Proteome of upland cotton (Gossypium hirsutum) developing pollen at the uninucleate microspore stage, control temperature (rows 1–316 of 4427)

Microspores of upland cotton were sampled at the uninucleate stage, after the tetrads have separated and before the first pollen mitosis, when the outer pollen wall (exine) is being built. The plants were grown at normal temperature as controls for a heat-stress study (38/28 °C day/night) of pollen development.

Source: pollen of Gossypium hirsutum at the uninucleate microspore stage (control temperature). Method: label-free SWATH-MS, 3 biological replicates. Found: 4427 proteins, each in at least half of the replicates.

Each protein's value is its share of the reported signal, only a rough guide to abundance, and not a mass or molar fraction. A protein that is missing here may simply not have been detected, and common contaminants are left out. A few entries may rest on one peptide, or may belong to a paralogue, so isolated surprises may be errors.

symbol,protein,amount (%)
LOC107946218,"Benzaldehyde dehydrogenase, mitochondrial",4.9
LOC107936394,Protein HOTHEAD,3.7
LOC107892821,"glucan endo-1,3-beta-D-glucosidase",3.6
LOC107888070,LOW QUALITY PROTEIN: 4-coumarate--CoA ligase-like 1,1.6
A0A1U8J1D0,,1.5
A0A1U8N9C6,,1.4
LOC107946580,Aldehyde oxidase GLOX,1.1
LOC107939138,"glucan endo-1,3-beta-D-glucosidase",1
LOC107900804,Nucleoside diphosphate kinase,0.95
LOC107908281,4-coumarate--CoA ligase-like 1,0.94
LOC107932849,Probable caffeoyl-CoA O-methyltransferase At4g26220 isoform X4,0.85
LOC107901038,"20 kDa chaperonin, chloroplastic",0.76
LOC107912464,"Acetyl-CoA acetyltransferase, cytosolic 1",0.74
LOC107911359,L-ascorbate oxidase homolog,0.7
DHAR1,Fiber dehydroascorbate reductase protein,0.67
LOC107955124,"23.6 kDa heat shock protein, mitochondrial isoform X2",0.67
LOC107933694,Invertase inhibitor,0.64
LOC107922102,Short-chain dehydrogenase reductase ATA1,0.6
LOC107911700,Proteasome subunit alpha type,0.59
LOC107952158,Uridine 5'-monophosphate synthase,0.57
LOC107947528,Cytochrome P450 703A2,0.55
LOC107941000,Tetraketide alpha-pyrone reductase 1,0.53
LOC107898485,"Enoyl-[acyl-carrier-protein] reductase [NADH], chloroplastic",0.51
LOC107921926,Dirigent protein,0.51
LOC107927450,"Heat shock 70 kDa protein 6, chloroplastic",0.49
A0A1U8NH92,,0.47
LOC121202986,"Naringenin,2-oxoglutarate 3-dioxygenase",0.43
LOC107958855,17.3 kDa class II heat shock protein,0.43
LOC107959285,Elongation factor 1-beta 2 isoform X1,0.43
LOC121202824,Annexin,0.43
A0A1U8N0A9,,0.43
LOC107949143,14-3-3 protein 6,0.42
LOC107898983,Transaldolase,0.4
LOC107888342,Plant/F25P12-18 protein,0.39
LOC107915751,"Chaperonin 60 subunit beta 2, chloroplastic",0.39
LOC107915337,PR protein class 10,0.38
LOC107926533,dihydrolipoyl dehydrogenase,0.38
LOC107930653,"ATP synthase subunit d, mitochondrial",0.37
LOC107909225,GTP-binding nuclear protein,0.36
LOC107957992,Histone H4,0.36
LOC107896231,"Chaperonin 60 subunit beta 2, chloroplastic isoform X1",0.36
LOC107898944,Bifunctional epoxide hydrolase 2,0.35
LOC107924144,"Acetyl-CoA acetyltransferase, cytosolic 1",0.33
LOC107903899,3-oxoacyl-[acyl-carrier-protein] reductase,0.33
EF1A6,Elongation factor 1-alpha,0.31
LOC107945393,"Enoyl-[acyl-carrier-protein] reductase [NADH], chloroplastic",0.31
FSltp3,Non-specific lipid-transfer protein,0.31
A0A1U8PLI8,,0.31
LOC107920705,Protein ASPARTIC PROTEASE IN GUARD CELL 1,0.3
LOC107954759,Protein usf,0.29
LOC107948962,glutathione transferase,0.29
LOC107957580,Proteasome subunit alpha type,0.29
LOC107889621,40S ribosomal protein S18,0.28
LOC107948223,Pyrophosphate--fructose 6-phosphate 1-phosphotransferase subunit alpha,0.28
LOC107947388,"Heat shock 70 kDa protein, mitochondrial",0.28
LOC107950133,Luminal binding protein,0.27
LOC107898984,glycine--tRNA ligase,0.27
LOC107904415,FAS1 domain-containing protein SELMODRAFT_448915,0.27
LOC107928527,Cysteine synthase,0.27
LOC107963870,Protein disulfide-isomerase,0.27
LOC107905398,Pathogenesis-related thaumatin-like protein 3.5,0.27
LOC107958303,Proteasome subunit alpha type,0.26
LOC107931244,Co-chaperone protein p23,0.26
LOC107939497,Glutaredoxin-dependent peroxiredoxin,0.25
LOC107897355,Phosphotransferase,0.25
LOC107930935,26S protease regulatory subunit 6A homolog,0.24
LOC107903665,Malate dehydrogenase,0.23
LOC107924433,glutathione transferase,0.23
LOC107891140,Adenosine kinase,0.23
LOC107934459,"glucan endo-1,3-beta-D-glucosidase",0.22
LOC107904961,26S protease regulatory subunit S10B homolog B,0.22
LOC107911406,Luminal-binding protein 5,0.21
D2D324,Isocitrate dehydrogenase [NADP],0.21
LOC107929953,glutathione transferase,0.21
LOC107940022,Protein CDI,0.21
LOC107895150,"CBS domain-containing protein CBSX3, mitochondrial",0.21
D2D303,"Triosephosphate isomerase, cytosolic",0.21
LOC107900663,(+)-lariciresinol reductase,0.21
LOC107951686,3-hydroxyacyl-[acyl-carrier-protein] dehydratase,0.2
A0A1U8P135,,0.2
A0A1U8K950,,0.2
LOC107914366,Histone H3,0.2
LOC107957019,Glyceraldehyde-3-phosphate dehydrogenase,0.19
LOC107889059,Peptidyl-prolyl cis-trans isomerase,0.19
LOC107906083,Acetyltransferase component of pyruvate dehydrogenase complex,0.19
LOC107936809,"Protein TIC 40, chloroplastic isoform X1",0.19
LOC107913790,Calcyclin-binding protein,0.19
LOC107958960,RNA helicase,0.19
LOC107910055,Pyrophosphate--fructose 6-phosphate 1-phosphotransferase subunit beta,0.19
LOC107962421,14-3-3-like protein,0.19
LOC107936898,Elongation factor Tu,0.19
LOC107890839,T-complex protein 1 subunit delta,0.19
LOC107942044,Probable 2-oxoglutarate-dependent dioxygenase AOP1 isoform X3,0.19
LOC107959895,Prohibitin,0.19
LOC107923615,"15.7 kDa heat shock protein, peroxisomal",0.19
LOC107891063,Uncharacterized protein At5g02240,0.18
LOC107911343,beta-ketoacyl-[acyl-carrier-protein] synthase I,0.18
LOC107917648,Dirigent protein,0.18
LOC107922149,Glycine-rich protein 2,0.18
A0A1U8P2Q1,,0.18
LOC107930114,ATP-dependent Clp protease proteolytic subunit,0.18
LOC107942796,Biotin carboxylase,0.18
LOC107944541,4-hydroxy-4-methyl-2-oxoglutarate aldolase,0.17
LOC107905338,"Adenylosuccinate synthetase, chloroplastic",0.17
LOC107914045,Dihydrolipoamide acetyltransferase component of pyruvate dehydrogenase complex,0.17
LOC107913828,26S proteasome regulatory subunit 7A,0.16
LOC107904591,Aldehyde oxidase GLOX,0.16
LOC107910136,UDP-glucose 6-dehydrogenase,0.16
A0A1U8N4I9,,0.16
LOC107904388,Beta-glucosidase BoGH3B,0.16
LOC107889483,Fatty acyl-CoA reductase,0.16
psmB1,Proteasome subunit beta,0.16
LOC107933490,Glutamate dehydrogenase,0.15
LOC107939882,Protein transport protein SEC13 homolog B,0.15
LOC107945048,Peptidyl-prolyl cis-trans isomerase,0.15
LOC107936427,Hydroxymethylglutaryl-CoA synthase,0.15
LOC107942622,"NADH dehydrogenase [ubiquinone] iron-sulfur protein 4, mitochondrial",0.15
LOC107905354,Glutaredoxin-dependent peroxiredoxin,0.15
LOC107961710,peptidylprolyl isomerase,0.14
LOC107936995,NADP-dependent D-sorbitol-6-phosphate dehydrogenase-like,0.14
LOC107924705,phosphoribosylformylglycinamidine cyclo-ligase,0.14
LOC107961821,pyruvate dehydrogenase (acetyl-transferring),0.14
LOC107920466,"Uncharacterized protein At1g32220, chloroplastic",0.14
LOC107949067,Protein groES,0.14
LOC107945794,Aconitate hydratase,0.14
LOC107949103,40S ribosomal protein S25,0.14
LOC107946410,Cytochrome P450 704B1,0.14
LOC107888373,Proteasome subunit beta,0.13
LOC107955590,"Formate dehydrogenase, mitochondrial",0.13
LOC107886601,MLP-like protein 423,0.13
LOC107892273,Glutaredoxin isoform X2,0.13
LOC107922788,60S ribosomal protein L23,0.13
LOC107942844,CCT-theta,0.13
LOC107924270,"Probable mitochondrial-processing peptidase subunit beta, mitochondrial",0.13
LOC107890794,60S acidic ribosomal protein P1-like,0.13
LOC107922353,S-formylglutathione hydrolase,0.13
A0A1U8LU39,,0.13
LOC107928649,Electron transfer flavoprotein subunit alpha,0.13
LOC107939013,alcohol dehydrogenase,0.13
LOC107960507,Receptor-like protein kinase HSL1,0.13
A0A1U8I1Z3,,0.12
LOC107914616,40S ribosomal protein S4,0.12
LTP4,Lipid transfer protein,0.12
LOC107953056,fumarate hydratase,0.12
LTP,Non-specific lipid-transfer protein,0.12
LOC107950394,inositol-3-phosphate synthase,0.12
LOC107927299,ATP citrate synthase,0.12
LOC107945122,Proline iminopeptidase,0.12
LOC107954487,Aspartyl protease family protein 2,0.12
LOC107920211,Uncharacterized protein isoform X1,0.11
LOC107905224,Protein disulfide-isomerase,0.11
A0A1U8K9W3,,0.11
LOC107942989,2-nitropropane dioxygenase,0.11
LOC107893427,40S ribosomal protein S12,0.11
LOC107947125,nucleoside-diphosphate kinase,0.11
A0A1U8JFJ2,,0.11
LOC107891237,Fatty acyl-CoA reductase,0.11
LOC107954076,40S ribosomal protein S15a-1,0.11
LOC107922096,Phosphoglycerate kinase,0.11
A0A1U8M9V0,,0.11
LOC107890513,peptidylprolyl isomerase,0.11
LOC107896384,Aspartyl protease AED3,0.11
LOC107959797,40S ribosomal protein S9-2,0.11
LOC107914214,Prohibitin,0.11
LOC107893487,Proteasome subunit beta,0.11
LOC107907252,26S proteasome regulatory subunit 8 homolog A,0.1
LOC107919942,Proteasome subunit beta,0.1
LOC107917863,Phosphoglycerate kinase,0.1
LOC107916374,"Beta-fructofuranosidase, insoluble isoenzyme CWINV1",0.1
A0A1U8MFD7,,0.1
LOC107954824,"NADH dehydrogenase [ubiquinone] iron-sulfur protein 1, mitochondrial",0.1
LOC107963680,"Bifunctional dTDP-4-dehydrorhamnose 3,5-epimerase/dTDP-4-dehydrorhamnose reductase-like",0.099
LOC107954789,14-3-3 protein 4,0.099
LOC107958044,26S proteasome non-ATPase regulatory subunit 7 homolog A,0.099
LOC107911553,"phosphoglucomutase (alpha-D-glucose-1,6-bisphosphate-dependent)",0.098
LOC107953894,Aminopeptidase,0.098
LOC107949645,Elongation factor Tu,0.098
LOC107928243,40S ribosomal protein S19-3,0.096
LOC107912568,Heparanase-like protein 3,0.096
LOC107904385,FAS1 domain-containing protein SELMODRAFT_448915,0.094
LOC107957777,14-3-3-like protein,0.094
LOC107919978,Fructose-bisphosphate aldolase,0.093
atp1,ATP synthase subunit alpha,0.091
LOC107890655,Hsp70-Hsp90 organizing protein 3,0.091
LOC107896610,Major pollen allergen Bet v 1-A,0.091
LOC107948874,diaminopimelate epimerase,0.091
LOC107910684,Small nuclear ribonucleoprotein Sm D3,0.09
LOC107951081,Proteasome subunit alpha type,0.089
LOC107910378,Proteasome subunit beta,0.087
LOC107886002,"Triosephosphate isomerase, cytosolic",0.087
LOC107962865,Serine hydroxymethyltransferase,0.087
LOC107905017,Delta-aminolevulinic acid dehydratase,0.087
LOC107942733,glycerol-1-phosphatase,0.087
LOC107901491,Protein STRICTOSIDINE SYNTHASE-LIKE 3,0.086
LOC107912810,"Naringenin,2-oxoglutarate 3-dioxygenase",0.086
A0A1U8JT87,,0.086
LOC107930881,40S ribosomal protein S21,0.086
LOC107914927,Acyl-[acyl-carrier-protein] desaturase,0.086
LOC107906537,Osmotin-like protein,0.086
LOC107950744,Ubiquitin-conjugating enzyme E2-17 kDa-like,0.086
LOC107955090,phosphoserine transaminase,0.086
A0A1U8JTX0,,0.085
LOC107940310,"Succinate dehydrogenase subunit 5, mitochondrial",0.085
LOC107891252,Riboflavin synthase isoform X3,0.085
LOC107898212,thioredoxin-dependent peroxiredoxin,0.085
LOC107942173,Ubiquitin-fold modifier-conjugating enzyme 1,0.084
LOC107928094,"UDP-glucose 4,6-dehydratase",0.084
LOC107930399,Obg-like ATPase 1,0.084
LOC107943527,ornithine carbamoyltransferase,0.083
LOC107922505,Protein disulfide-isomerase,0.082
LOC107893369,Proteasome subunit alpha type,0.082
LOC107924550,Elongation factor 1-alpha,0.081
LOC107955371,"Acyl-coenzyme A thioesterase 9, mitochondrial",0.081
LOC107935967,40S ribosomal protein S28,0.081
LOC107888669,Glutaredoxin,0.08
LOC107926193,ABC transporter G family member 26 isoform X1,0.08
LOC107940278,peptidylprolyl isomerase,0.079
LOC107910600,S-adenosylmethionine synthase,0.079
LOC107944889,"Gamma carbonic anhydrase-like 1, mitochondrial",0.079
LOC107922007,"Gamma carbonic anhydrase 1, mitochondrial",0.079
LOC107915059,acetyl-CoA C-acyltransferase,0.078
LOC107906261,RuBisCO large subunit-binding protein subunit alpha,0.078
LOC107954724,60S ribosomal protein L5,0.078
LOC107961044,"NADH dehydrogenase [ubiquinone] flavoprotein 2, mitochondrial",0.078
LOC107917962,Catalase,0.078
LOC107889155,Elongation factor 1-beta 2,0.077
LOC107889031,Proteasome subunit alpha type,0.076
LOC107930277,Protein BOBBER 1,0.075
LOC107917939,Beta-hexosaminidase,0.075
EF1A7,Elongation factor 1-alpha,0.072
LOC107897616,Thioredoxin H-type,0.072
LOC107947253,Spermine synthase,0.072
LOC107909029,"Succinate--CoA ligase [ADP-forming] subunit alpha, mitochondrial",0.072
LOC107950715,2-keto-3-deoxy-L-rhamnonate aldolase,0.071
LOC107906952,La protein 1,0.071
LOC107927492,2-alkenal reductase (NADP(+)-dependent),0.071
LOC107916918,Dirigent protein,0.071
LOC107918628,Cytochrome P450 704B1,0.07
A0A1U8MSC4,,0.07
LOC107959027,60S ribosomal protein L12-3,0.07
LOC107906140,"RuBisCO large subunit-binding protein subunit beta, chloroplastic",0.07
LOC107938221,Anthocyanidin reductase 2,0.07
LOC107941996,leucine--tRNA ligase,0.07
A0A1U8NEF9,,0.07
LOC107961929,ATP-dependent Clp protease proteolytic subunit,0.069
LOC107957386,Chorismate synthase,0.069
LOC107901617,Aspartate aminotransferase,0.069
LOC107890591,"Chaperonin CPN60-2, mitochondrial",0.068
LOC107899080,Katanin p60 ATPase-containing subunit A-like 2 isoform X1,0.067
LOC107920740,ACT domain-containing protein ACR,0.067
LOC107925660,monodehydroascorbate reductase (NADH),0.067
LOC107904508,Uncharacterized protein,0.067
UGD4,UDP-glucose 6-dehydrogenase,0.066
LOC107921158,adenylate kinase,0.066
LOC107886685,Mg-protoporphyrin IX chelatase,0.066
LOC107913836,Proteasome subunit alpha type,0.066
LOC107951353,"phosphoglycerate mutase (2,3-diphosphoglycerate-independent)",0.066
LOC107961512,Non-specific lipid-transfer protein 13,0.065
LOC107896771,"Stromal 70 kDa heat shock-related protein, chloroplastic",0.065
LOC107922329,Peptidyl-prolyl cis-trans isomerase,0.065
FER2,Ferritin,0.064
LOC107886252,Glutamate dehydrogenase,0.064
A0A1U8P6Z6,,0.064
LOC107949106,26S proteasome regulatory subunit RPN10,0.062
LOC107905464,Peroxidase,0.062
LOC107940742,Beta-xylosidase/alpha-L-arabinofuranosidase 2,0.062
LOC107946167,Uncharacterized protein isoform X2,0.062
LOC107933119,Peptidyl-prolyl cis-trans isomerase,0.061
LOC107926568,Glyceraldehyde-3-phosphate dehydrogenase,0.061
LOC107934138,14-3-3-like protein,0.061
LOC107956749,Lipase,0.061
LOC107928208,Ubiquitin-conjugating enzyme E2 variant 1D,0.061
LOC107962783,"4-hydroxy-3-methylbut-2-en-1-yl diphosphate synthase (Ferredoxin), chloroplastic isoform X2",0.06
A0A1U8MZI6,,0.06
LOC107922065,Uncharacterized protein,0.06
LOC107942991,Late embryogenesis abundant protein,0.06
LOC107901696,60S ribosomal protein L11,0.06
LOC107954030,Heterogeneous nuclear ribonucleoprotein 1,0.06
A0A1U8N4S6,,0.06
LOC107924317,L-ascorbate peroxidase,0.06
LOC107926183,Subtilisin-like protease SBT5.4 isoform X1,0.059
LOC107898889,3-isopropylmalate dehydratase,0.059
LOC107892361,Mitochondrial outer membrane protein porin of 34 kDa,0.059
A0A1U8N6U5,,0.059
LOC107924246,Protein disulfide-isomerase,0.059
LOC107907357,GDSL esterase/lipase At1g29660,0.058
LOC107945152,ATP-dependent Clp protease proteolytic subunit,0.057
LOC107936049,Heat shock 70 kDa protein,0.057
LOC107904720,Xylose isomerase,0.057
LOC107962007,Aspartic proteinase,0.057
LOC107922229,T-complex protein 1 subunit epsilon,0.057
LOC107890863,dihydropyrimidine dehydrogenase (NADP(+)),0.056
LOC107904172,Dirigent protein,0.056
LOC107891701,Heat shock 70 kDa protein 15,0.056
LOC107904880,"50S ribosomal protein L21, chloroplastic",0.055
LOC107942491,16 kDa phloem protein 1,0.055
LOC107943288,RNA helicase,0.055
LOC107891383,Alkaline/neutral invertase,0.054
LOC107909816,Glyceraldehyde-3-phosphate dehydrogenase,0.054
LOC107963795,Puromycin-sensitive aminopeptidase,0.054
VATE,V-type proton ATPase subunit E,0.054
LOC107919875,Tryptophan synthase,0.054
LOC107950381,"6-phosphogluconate dehydrogenase, decarboxylating",0.054
LOC107943176,Protein argonaute 4-like,0.054
LOC107926532,Glucose-6-phosphate 1-dehydrogenase,0.053
LOC107910752,"phosphoglycerate mutase (2,3-diphosphoglycerate-independent)",0.053
A0A1U8K544,,0.053
A0A1U8N5K1,,0.053
LOC107905675,Short-chain dehydrogenase/reductase SDRA isoform X1,0.053
LOC107939290,Peroxisomal membrane protein PEX14,0.053
LOC107891462,Protein groES,0.052
LOC107914601,Acyl-[acyl-carrier-protein] desaturase,0.052
LOC107901309,"glucan endo-1,3-beta-D-glucosidase",0.052
LOC107891077,uracil phosphoribosyltransferase,0.052
LOC107962788,Eukaryotic translation initiation factor 3 subunit I,0.052
rbcL,Ribulose bisphosphate carboxylase large chain,0.052

Enzymes of the sporopollenin and exine pathway are prominent, among them 4-coumarate–CoA ligase-like 1, cytochrome P450 703A2, tetraketide alpha-pyrone reductase and HOTHEAD, together with callose-degrading glucan endo-1,3-beta-glucosidases that release microspores from tetrads. These proteins are largely made by the tapetum, so the sample likely includes locular fluid and tapetal material besides the microspores themselves.